Title: slo-2 (Ion_trans_2 domain-containing protein), Caenorhabditis elegans

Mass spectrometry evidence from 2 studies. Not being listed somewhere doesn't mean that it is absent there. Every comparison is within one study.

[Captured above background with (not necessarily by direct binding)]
streptavidin pull-downs from whole-worm lysates of Caenorhabditis elegans; SUTU-7::TurboID pull-down vs rab-3 promoter TurboID control pull-down: 4.6-fold (n=3)
streptavidin pull-downs of biotinylated proteins from whole L4/young adult Caenorhabditis elegans MP3 strain; SUTU-7::TurboID pull-down vs SEC-61.B TurboID control: 2.2-fold (n=3)
streptavidin pull-downs of biotinylated proteins from whole L4/young adult Caenorhabditis elegans MP3 strain; SUTU-7::TurboID pull-down in maco-1 mutant vs SEC-61.B TurboID control: 3.1-fold (n=3)